# Krit1, Krev interaction trapped protein 1, Mus musculus [Q6S5J6]

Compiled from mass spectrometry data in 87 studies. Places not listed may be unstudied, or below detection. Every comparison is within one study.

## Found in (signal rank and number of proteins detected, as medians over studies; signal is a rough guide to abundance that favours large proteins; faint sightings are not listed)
  MIN6 cells — no. 1300 of 8300 (1 study)
  T-cell blasts — no. 980 of 4100 (1 study)
  gonadal adipose tissue — no. 1200 of 6400 (1 study)
  subcutaneous white adipose tissue — no. 1300 of 6100 (1 study)
  stomach — no. 1500 of 7100 (1 study)
  large intestine — no. 2400 of 7300 (1 study)
  γδT17 cells — no. 2300 of 6100 (1 study)
  Th17 cells — no. 2300 of 6000 (1 study)
  striatum — no. 2600 of 6700 (4 studies, 1700 to 3900)
  skeletal muscle — no. 2700 of 6100 (2 studies, 880 to 4600)
  preMegE bone marrow progenitors — no. 2300 of 4200 (1 study)
  blood myeloid cells — no. 2800 of 6000 (1 study)
  spleen — no. 3300 of 7800 (2 studies, 1400 to 5200)
  testis — no. 3200 of 7200 (1 study)
  NIH-3T3 cells — no. 3200 of 6200 (2 studies, 2100 to 4300)
  retina — no. 3500 of 7300 (1 study)
  bone marrow — no. 3600 of 7600 (2 studies, 1400 to 5800)
  thoracic aorta — no. 3700 of 7900 (1 study)
  cortical astrocytes — no. 3500 of 6500 (1 study)
  femur — no. 3500 of 6200 (1 study)
  bone marrow inflammatory monocytes — no. 3600 of 6700 (1 study)
  CD4+ T cells — no. 3800 of 7100 (5 studies, 3100 to 4600)
  B cells — no. 3700 of 6800 (2 studies, 3500 to 3800)
  calvaria — no. 3000 of 4600 (1 study)
  podocytes — no. 3900 of 7400 (1 study)
  blood progenitor cells — no. 4200 of 8300 (1 study)
  MH22a cells — no. 3700 of 6300 (1 study)
  lymph node T cells — no. 3900 of 7000 (1 study)
  brain — no. 4400 of 8300 (5 studies, 1400 to 5600)
  C2C12 cells — no. 4100 of 7200 (1 study)
  hippocampus — no. 4100 of 7300 (4 studies, 2200 to 4900)
  bone marrow-derived macrophages — no. 4200 of 7200 (2 studies, 4000 to 4300)
  brain endothelial cells — no. 4200 of 7200 (1 study)
  spermatocytes — no. 4100 of 7000 (1 study)
  subcutaneous adipose tissue — no. 4600 of 8700 (1 study)
  visceral adipose tissue — no. 4600 of 8700 (1 study)
  NSC-34 cells — no. 4000 of 6300 (1 study)
  pelvis — no. 3900 of 6100 (1 study)
  CD8+ T cells — no. 4200 of 6800 (7 studies, 500 to 5300)
  Th2 cells — no. 4400 of 7200 (2 studies, 3800 to 5000)
  N9 microglia — no. 4200 of 6300 (1 study)
  thalamus — no. 4900 of 8800 (1 study)
  glomeruli — no. 5300 of 9700 (1 study)
  lung — no. 4900 of 8000 (4 studies, 2200 to 5800)
  thymus — no. 4900 of 7900 (2 studies, 4300 to 5400)
  cytotoxic T cells — no. 4500 of 6600 (1 study)
  embryonic fibroblasts — no. 4800 of 7700 (7 studies, 1900 to 6000)
  pancreatic cancer cells — no. 4600 of 7100 (1 study)
  primary neurons — no. 5300 of 9200 (1 study)
  gonadal white adipocytes — no. 4900 of 7600 (1 study)
  hippocampal neurons — no. 5000 of 8000 (1 study)
  kidney glomerulus — no. 5300 of 8800 (1 study)
  spermatogonia — no. 5000 of 7300 (1 study)
  embryonic stem cells — no. 5000 of 7200 (1 study)
  cortical neurons — no. 5500 of 8600 (1 study)
  T cells — no. 5100 of 7400 (1 study)
  spinal cord stem cell cultures — no. 5300 of 7700 (1 study)
  spinal cord macrophages — no. 5600 of 8400 (1 study)

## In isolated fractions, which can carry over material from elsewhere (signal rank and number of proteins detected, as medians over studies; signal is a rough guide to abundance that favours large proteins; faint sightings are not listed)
  T-cell blasts, T-cell immunological synaptosomes — no. 440 of 3300 (1 study)

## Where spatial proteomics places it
  plasma membrane — E14TG2a cells

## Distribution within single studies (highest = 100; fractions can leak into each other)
  heart 100, skeletal muscle 33, kidney 23, liver 15, down to large intestine 5
  fractions of 4T1 cells: small extracellular vesicles 100, motile vesicles 35, blebbisomes 27, large extracellular vesicles 21, down to 2800 g pellet 8

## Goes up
  TLR9 ligand added vs none, in Rock1 knockout B cells stimulated with anti-IgM and anti-CD40 [splenic CD23+ B cells from mice, purified and stimulated in vitro]: 1.3× (n=4)
  Ybx1 shRNA knockdown vs non-targeting shRNA [mouse Ba/F3 pro-B cells expressing JAK2 V617F]: 1.6× (n=4)
  day 4 neutrophils vs day 0 progenitors, control cells [neutrophils differentiated from mouse Hoxb8 cells for 4 days vs mouse Hoxb8 cell-derived progenitors, before differentiation]: 1.7× (n=3)
  low arginine vs normal arginine medium, both with DMSO [mouse MBEC4 brain microvascular endothelial cells]: 1.5× (n=3)
  low arginine vs normal arginine medium, both with GCN2iB [mouse MBEC4 brain microvascular endothelial cells]: 1.6× (n=3)
  4 weeks vs 1 week of age [spleen of C57BL/6J mice]: 1.6× (n=10)

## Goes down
  activated vs naive [primary B cells from mouse lymph nodes]: 3.2× (n=3)
  anti-IgM + anti-CD40 + IL-4 (40 h) vs naive [B cells purified from lymph nodes of adult C57BL/6 mice]: 2.3× (n=3)
  anti-IgM + IL-4 (40 h) vs naive [B cells purified from lymph nodes of adult C57BL/6 mice]: 1.7× (n=3)
  CD3/CD28 activation for 24 h vs non-stimulated, empty vector [primary CD4+ T cells from mice transduced with an empty vector]: 1.5× (n=4)
  CD3/CD28 activation for 48 h vs non-stimulated, empty vector [primary CD4+ T cells from mice transduced with an empty vector]: 1.9× (n=4)
  Ant2 knockout vs wild type [CD8 T cells from spleen of mice]: quantified only in Wild type (n=5)
  CD3/CD28 stimulation for 48 h vs not stimulated, Foxk1 knockout [CD8+ T cells from wild-type mice]: 1.7× (n=4)
  4 weeks vs 1 week of age [kidney of C57BL/6J mice]: 2× (n=10)
  early pachytene vs zygotene spermatocytes [sorted male germ cells from mouse testis]: 1.6× (n=3)
  early diplotene vs late pachytene spermatocytes [sorted male germ cells from mouse testis]: 2.1× (n=3)

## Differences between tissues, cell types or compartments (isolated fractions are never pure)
  MoVes vs small EVs [extracellular vesicles from mouse 4T1 breast cancer cells]: 2.6× lower (n=3)
  preCFU-E vs preMegE, both wild type [Mus musculus]: 1.7× lower (n=3)
  TIS vs parental cell lysate [Mus musculus T-cell blasts]: 4.4× higher (n=3)
  TIS vs parental cell lysate [Mus musculus T-cell blasts]: 3.4× higher (n=3)
  exosomes vs parental cell lysate [Mus musculus T-cell blasts]: 3.8× lower (n=3)

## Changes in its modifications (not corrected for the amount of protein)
  S22 phosphorylation (Q6S5J6): EPO vs untreated, wild-type JAK2 [mouse Ba/F3 pro-B cells expressing JAK2]: 2.9× lower (n=4)
  S22 phosphorylation (Q6S5J6): pilocarpine-induced status epilepticus vs mock treatment, both 4 h after, diazepam given to both [hippocampus of adult male C57BL/6N mice]: 1.4× lower (n=4)
  S274 and/or S277 phosphorylation (Q6S5J6): JAK2 V617F vs wild-type JAK2, both untreated [mouse Ba/F3 pro-B cells expressing JAK2]: quantified only in WT untreated (n=4)
  S274 and/or S277 phosphorylation (Q6S5J6): EPO vs untreated, wild-type JAK2 [mouse Ba/F3 pro-B cells expressing JAK2]: quantified only in WT untreated (n=4)
  S274 and/or S277 phosphorylation (Q6S5J6): ruxolitinib and EPO vs EPO alone, wild-type JAK2 [mouse Ba/F3 pro-B cells expressing JAK2]: quantified only in WT RUX+EPO (n=4)
  S274 and/or S277 phosphorylation (Q6S5J6): MEK inhibitor vs DMSO [mouse Ba/F3 pro-B cells expressing JAK2 V617F]: quantified only in MEK inhibitor (n=4)
  S649 phosphorylation (Q6S5J6): TrkC D240A;D242A knock-in vs wild type [cortex of 4-6 week-old mice]: 1.8× lower (n=4)
  T151 phosphorylation (Q6S5J6): TrkC D240A;D242A knock-in vs wild type [cortex of 4-6 week-old mice]: 1.4× lower (n=4)